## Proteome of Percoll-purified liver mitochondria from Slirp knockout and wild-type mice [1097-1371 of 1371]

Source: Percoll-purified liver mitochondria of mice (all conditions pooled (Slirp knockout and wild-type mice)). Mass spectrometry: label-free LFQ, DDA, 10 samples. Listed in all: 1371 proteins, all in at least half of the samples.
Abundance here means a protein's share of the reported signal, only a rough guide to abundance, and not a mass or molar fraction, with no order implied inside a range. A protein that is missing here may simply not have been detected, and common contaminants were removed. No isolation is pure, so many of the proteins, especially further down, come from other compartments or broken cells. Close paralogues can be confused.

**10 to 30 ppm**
Abhd16a (Phosphatidylserine lipase ABHD16A); Acot9/Acot10 (Acyl-coenzyme A thioesterase 9, mitochondrial); Actr2 (Actin-related protein 2); Ahcy (Adenosylhomocysteinase); Akr1c6 (Estradiol 17 beta-dehydrogenase 5); Alg5 (Dolichyl-phosphate beta-glucosyltransferase); Arf1/Arf3/Arf2/… (ADP-ribosylation factor 1); Arsb (Arylsulfatase B); Atl2 (Atlastin-2); Atp6v0d1 (V-type proton ATPase subunit d 1); Azgp1 (Zinc-alpha-2-glycoprotein); Bak1 (Bcl-2 homologous antagonist/killer); Bsg (Basigin); C8a (Complement component C8 alpha chain); Cdc42 (Cell division control protein 42 homolog); Cfh (Complement factor H); Chchd10 (Coiled-coil-helix-coiled-coil-helix domain containing 10); Coa6 (Cytochrome c oxidase assembly factor 6 homolog); Creld1 (Protein disulfide isomerase Creld1); Cyp3a25 (Cytochrome P450 3A25); Diablo (Diablo IAP-binding mitochondrial protein); Dpy19l1 (Protein C-mannosyl-transferase DPY19L1); Emc7 (Endoplasmic reticulum membrane protein complex subunit 7); Ergic1 (Endoplasmic reticulum-Golgi intermediate compartment protein 1); Ero1a (ERO1-like protein alpha).
Fah (Fumarylacetoacetase); Fastkd2 (FAST kinase domain-containing protein 2, mitochondrial); Fmc1 (Protein FMC1 homolog); Fmo4 (Dimethylaniline monooxygenase [N-oxide-forming] 4); Gadd45gip1 (Large ribosomal subunit protein mL64); Gjb1 (Gap junction beta-1 protein); Gm56451 (Predicted gene, 56451); Gnpat (Dihydroxyacetone phosphate acyltransferase); Gpx4 (Phospholipid hydroperoxide glutathione peroxidase GPX4); Guf1 (Translation factor Guf1, mitochondrial); Hdhd2 (Haloacid dehalogenase-like hydrolase domain-containing protein 2); Hmox2 (Heme oxygenase 2); Hsd17b6 (17-beta-hydroxysteroid dehydrogenase type 6); Ilvbl (2-hydroxyacyl-CoA lyase 2); Lamp1 (Lysosome-associated membrane glycoprotein 1); Lpgat1 (Acyl-CoA:lysophosphatidylglycerol acyltransferase 1); Lss (Lanosterol synthase); Mat1a (S-adenosylmethionine synthase isoform type-1); Mbl1 (Mannose-binding protein A); Ndufaf6 (NADH dehydrogenase (ubiquinone) complex I, assembly factor 6); Nif3l1 (NIF3-like protein 1); Odr4 (Protein odr-4 homolog); Paics (Bifunctional phosphoribosylaminoimidazole carboxylase/phosphoribosylaminoimidazole succinocarboxamide synthetase); Pcbp1 (Poly(rC)-binding protein 1); Pfn1 (Profilin-1).
Prdx6 (Peroxiredoxin-6); Ptcd2 (Pentatricopeptide repeat-containing protein 2, mitochondrial); Qrsl1 (Glutamyl-tRNA(Gln) amidotransferase subunit A, mitochondrial); Rac1/Rac3 (Ras-related C3 botulinum toxin substrate 1); Rap1b (Ras-related protein Rap-1b); Rcc1l (RCC1-like G exchanging factor-like protein); Rdh13 (Retinol dehydrogenase 13); Rnaset2b/Rnaset2a (Ribonuclease T2-B); Rps4x (Small ribosomal subunit protein eS4); Rpusd3 (Mitochondrial mRNA pseudouridine synthase Rpusd3); Rtn3 (Reticulon-3); Sec14l2 (SEC14-like protein 2); Sec14l4 (SEC14-like protein 4); Slc25a16 (Solute carrier family 25 member 16); Slc25a32 (Solute carrier family 25 member 32); Slc25a44 (Solute carrier family 25 member 44); Slc2a2 (Solute carrier family 2, facilitated glucose transporter member 2); Slc37a4 (Solute carrier family 37 (Glucose-6-phosphate transporter), member 4); Spcs1 (Signal peptidase complex subunit 1); Tapbp (Tapasin); Timm10b (Mitochondrial import inner membrane translocase subunit Tim10 B); Tmlhe (Trimethyllysine dioxygenase, mitochondrial); Triap1 (TP53-regulated inhibitor of apoptosis 1); Ubxn4 (UBX domain-containing protein 4); Uqcc1 (Ubiquinol-cytochrome c reductase complex assembly factor 1).

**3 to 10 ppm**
Abhd10 (Palmitoyl-protein thioesterase ABHD10, mitochondrial); Abhd12 (Lysophosphatidylserine lipase ABHD12); Acly (ATP-citrate synthase); Acsm2 (Acyl-coenzyme A synthetase ACSM2, mitochondrial); Actr3 (Actin-related protein 3); Agps (Alkyldihydroxyacetonephosphate synthase, peroxisomal); Alas1 (5-aminolevulinate synthase, non-specific, mitochondrial); Aldoa (Fructose-bisphosphate aldolase A); Alg2 (Alpha-1,3/1,6-mannosyltransferase ALG2); Ambp (Protein AMBP); Ap2a2 (AP-2 complex subunit alpha-2).
Ap2b1 (AP-2 complex subunit beta); Apoc3 (Apolipoprotein C-III); Arf6 (ADP-ribosylation factor 6); Arl6ip5 (PRA1 family protein 3); Arpc4 (Actin-related protein 2/3 complex subunit 4); Atpaf1 (ATP synthase mitochondrial F1 complex assembly factor 1); Bche (Cholinesterase); Bckdk (Branched-chain alpha-ketoacid dehydrogenase kinase); Cct2 (T-complex protein 1 subunit beta); Cct3 (T-complex protein 1 subunit gamma); Cdipt (CDP-diacylglycerol--inositol 3-phosphatidyltransferase).
Chchd7 (Coiled-coil-helix-coiled-coil-helix domain-containing protein 7); Chid1 (Chitinase domain-containing protein 1); Clcc1 (Chloride channel CLIC-like protein 1); Clec4f (C-type lectin domain family 4 member F); Cmpk1 (UMP-CMP kinase); Coa5 (Cytochrome c oxidase assembly factor 5); Coq4 (Ubiquinone biosynthesis protein COQ4 homolog, mitochondrial); Cox19 (Cytochrome c oxidase assembly protein COX19); Crip2 (Cysteine-rich protein 2); Ctnna1 (Catenin alpha-1); Cyb5r1 (NADH-cytochrome b5 reductase 1).
D2hgdh (D-2-hydroxyglutarate dehydrogenase, mitochondrial); Dars2 (Aspartate--tRNA ligase, mitochondrial); Ddrgk1 (DDRGK domain-containing protein 1); Ddt (D-dopachrome decarboxylase); Dnaja1 (DnaJ homolog subfamily A member 1); Dnaja2 (DnaJ homolog subfamily A member 2); Dnpep (Aspartyl aminopeptidase); Dpm1 (Dolichol-phosphate mannosyltransferase subunit 1); Dut (Deoxyuridine 5'-triphosphate nucleotidohydrolase); Eef1d (Elongation factor 1-delta); Elac2 (Zinc phosphodiesterase ELAC protein 2).
Emc4 (ER membrane protein complex subunit 4); Enpep (Glutamyl aminopeptidase); Ermp1 (Endoplasmic reticulum metallopeptidase 1); Esd (S-formylglutathione hydrolase); Esyt1 (Extended synaptotagmin-1); F2 (Prothrombin); Fam210b (Protein FAM210B, mitochondrial); Farsb (Phenylalanine--tRNA ligase beta subunit); Fasn (Fatty acid synthase); Fdft1 (Squalene synthase); Fkbp3 (Peptidyl-prolyl cis-trans isomerase FKBP3).
Foxred1 (FAD-dependent oxidoreductase domain-containing protein 1); Ftcd (Formimidoyltransferase-cyclodeaminase); Gatc (Glutamyl-tRNA(Gln) amidotransferase subunit C, mitochondrial); Gatm (Glycine amidinotransferase, mitochondrial); Glb1 (Beta-galactosidase); Glg1 (Golgi apparatus protein 1); Glul (Glutamine synthetase); Golgb1 (Golgin B1); Gosr2 (Golgi SNAP receptor complex member 2); Gpd1l (Glycerol-3-phosphate dehydrogenase 1-like protein); Gpld1 (Phosphatidylinositol-glycan-specific phospholipase D).
H2-Q10 (H-2 class I histocompatibility antigen, Q10 alpha chain); Hacd2 (Very-long-chain (3R)-3-hydroxyacyl-CoA dehydratase 2); Hgd (Homogentisate 1,2-dioxygenase); Hmox1 (Heme oxygenase 1); Hrg (Histidine-rich glycoprotein); Hspa13 (Heat shock 70 kDa protein 13); Iigp1 (Interferon-inducible GTPase 1); Isca1 (Iron-sulfur cluster assembly 1 homolog, mitochondrial); Isg15 (Ubiquitin-like protein ISG15); Isoc1 (Isochorismatase domain-containing protein 1); Itgb1 (Integrin beta-1).
Krt18 (Keratin, type I cytoskeletal 18); Lamtor5 (Ragulator complex protein LAMTOR5); Lclat1 (Lysocardiolipin acyltransferase 1); Lrp1 (Prolow-density lipoprotein receptor-related protein 1); Man1a1 (Mannosyl-oligosaccharide 1,2-alpha-mannosidase IA); Manba (Beta-mannosidase); Mcur1 (Mitochondrial calcium uniporter regulator 1); Me2 (NAD-dependent malic enzyme, mitochondrial); Metap1d (Methionine aminopeptidase 1D, mitochondrial); Mettl26 (Methyltransferase-like 26); Mgat2 (Alpha-1,6-mannosyl-glycoprotein 2-beta-N-acetylglucosaminyltransferase).
Mrpl35 (Large ribosomal subunit protein bL35m); Mrpl48 (Large ribosomal subunit protein mL48); Mrps33 (Small ribosomal subunit protein mS33); Mtg1 (Mitochondrial ribosome-associated GTPase 1); Mtres1 (Mitochondrial transcription rescue factor 1); Mtrfr (Mitochondrial translation release factor in rescue); Mul1 (Mitochondrial ubiquitin ligase activator of NFKB 1); Naglu (Alpha-N-acetylglucosaminidase); Napa (Alpha-soluble NSF attachment protein); Napsa (Napsin-A); Nat8f5 (Probable N-acetyltransferase family 8 member 5).
Nceh1 (Neutral cholesterol ester hydrolase 1); Ndrg2 (Protein NDRG2); Ndufaf5 (Arginine-hydroxylase NDUFAF5, mitochondrial); Nmnat3 (Nicotinamide/nicotinic acid mononucleotide adenylyltransferase 3); Nudt13 (NAD(P)H pyrophosphatase NUDT13, mitochondrial); Oma1 (Metalloendopeptidase OMA1, mitochondrial); Oxct1 (Succinyl-CoA:3-ketoacid coenzyme A transferase 1, mitochondrial); Pabpc1 (Polyadenylate-binding protein 1); Paqr9 (Membrane progesterone receptor epsilon); Pars2 (Probable proline--tRNA ligase, mitochondrial); Pcmt1 (Protein-L-isoaspartate(D-aspartate) O-methyltransferase).
Pdf (Peptide deformylase, mitochondrial); Pdzk1 (Na(+)/H(+) exchange regulatory cofactor NHE-RF3); Pex10 (Peroxisome biogenesis factor 10); Pex2 (Peroxisome biogenesis factor 2); Pf4 (Platelet factor 4); Pgk1 (Phosphoglycerate kinase 1); Pla2g15 (Lysosomal phospholipase A and acyltransferase); Plbd2 (Putative phospholipase B-like 2); Pnkd (Probable thioesterase PNKD); Polrmt (DNA-directed RNA polymerase, mitochondrial); Prorp (Mitochondrial ribonuclease P catalytic subunit).
Pyurf (Protein preY, mitochondrial); Rab21 (Ras-related protein Rab-21); Rab8a (Ras-related protein Rab-8A); Rbp4 (Retinol-binding protein 4); Rdh14 (Retinol dehydrogenase 14); Rpl37a (Large ribosomal subunit protein eL43); Rps12 (Small ribosomal subunit protein eS12); Rps17 (Small ribosomal subunit protein eS17); Rps27/Rps27l (Small ribosomal subunit protein eS27); Rps8 (Small ribosomal subunit protein eS8); Rpsa (Small ribosomal subunit protein uS2).
Scfd1 (Sec1 family domain-containing protein 1); Sel1l (Protein sel-1 homolog 1); Selenoi (Ethanolaminephosphotransferase 1); Selenot (Thioredoxin reductase-like selenoprotein T); Septin7 (Septin-7); Serping1 (Plasma protease C1 inhibitor); Slc16a1 (Monocarboxylate transporter 1); Slc22a30 (Solute carrier family 22, member 30); Slc25a4 (ADP/ATP translocase 1); Slc25a46 (Mitochondrial outer membrane protein SLC25A46); Slc26a1 (Sulfate anion transporter 1).
Slc27a4 (Long-chain fatty acid transport protein 4); Slc30a9 (Proton-coupled zinc antiporter SLC30A9, mitochondrial); Slc33a1 (Acetyl-coenzyme A transporter 1); Snap29 (Synaptosomal-associated protein 29); Sntb1 (Beta-1-syntrophin); Soat2 (Sterol O-acyltransferase 2); Sord (Sorbitol dehydrogenase); Steap4 (Metalloreductase STEAP4); Sts (Steryl-sulfatase); Sult1a1 (Sulfotransferase); Tex264 (Testis-expressed protein 264 homolog).
Thbs1 (Thrombospondin-1); Tkfc (Triokinase/FMN cyclase); Tm9sf4 (Transmembrane 9 superfamily member 4); Tmem126b (Complex I assembly factor TMEM126B, mitochondrial); Tmem70 (Transmembrane protein 70, mitochondrial); Trnt1 (CCA tRNA nucleotidyltransferase 1, mitochondrial); Tuba1b/Tuba1c (Tubulin alpha-1B chain); Vkorc1l1 (Vitamin K epoxide reductase complex subunit 1-like protein 1); Vmp1 (Vacuole membrane protein 1); Ybx1 (Y-box-binding protein 1); Ywhae (14-3-3 protein epsilon).

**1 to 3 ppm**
Acp2 (Lysosomal acid phosphatase); Actn1 (Alpha-actinin-1); Antkmt (Adenine nucleotide translocase lysine N-methyltransferase); Anxa5 (Annexin A5); Arpc2 (Actin-related protein 2/3 complex subunit 2); C5 (Complement C5); Cct5 (T-complex protein 1 subunit epsilon); Cct6a (T-complex protein 1 subunit zeta); Dhx30 (ATP-dependent RNA helicase DHX30); Dpp4 (Dipeptidyl peptidase 4); Eral1 (GTPase Era, mitochondrial); Fastkd5 (FAST kinase domain-containing protein 5, mitochondrial); Gnai3 (Guanine nucleotide-binding protein G(i) subunit alpha-3); Hexb (Beta-hexosaminidase subunit beta); Itih4 (Inter alpha-trypsin inhibitor, heavy chain 4); Kars1 (Lysine--tRNA ligase); Man2b2 (Epididymis-specific alpha-mannosidase); Micu1 (Calcium uptake protein 1, mitochondrial); Micu2 (Calcium uptake protein 2, mitochondrial); Nudt6 (Nucleoside diphosphate-linked moiety X motif 6); Pah (Phenylalanine-4-hydroxylase); Pck2 (Phosphoenolpyruvate carboxykinase [GTP], mitochondrial); Pptc7 (Protein phosphatase PTC7 homolog); Ptgs1 (Prostaglandin G/H synthase 1); Rab32 (Ras-related protein Rab-32); Ralb/Rala (Ras-related protein Ral-B); Serpinf2 (Alpha-2-antiplasmin).
Sirt4 (NAD-dependent protein lipoamidase sirtuin-4, mitochondrial); Slco2b1 (Solute carrier organic anion transporter family member 2B1); Sult2a8 (Sulfotransferase 2A8); Tap2 (Antigen peptide transporter 2); Tmpo (Lamina-associated polypeptide 2, isoforms beta/delta/epsilon/gamma); Ttc19 (Tetratricopeptide repeat protein 19, mitochondrial); Wars2 (Tryptophan--tRNA ligase, mitochondrial).

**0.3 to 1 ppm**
RTRAF (RNA transcription, translation and transport factor protein).